alpha-1,2-Mannosidase (T03G11.4), Caenorhabditis elegans

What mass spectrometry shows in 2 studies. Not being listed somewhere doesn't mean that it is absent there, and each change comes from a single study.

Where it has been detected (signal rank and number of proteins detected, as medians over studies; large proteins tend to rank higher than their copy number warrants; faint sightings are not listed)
L4 larva | #3600 of 6000 (1 study)
whole body | #3700 of 5800 (2 studies, 3200 to 4300)

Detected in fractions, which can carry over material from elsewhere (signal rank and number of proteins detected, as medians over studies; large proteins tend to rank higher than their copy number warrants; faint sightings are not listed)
L4 larva, mitochondria | #1700 of 5900 (1 study)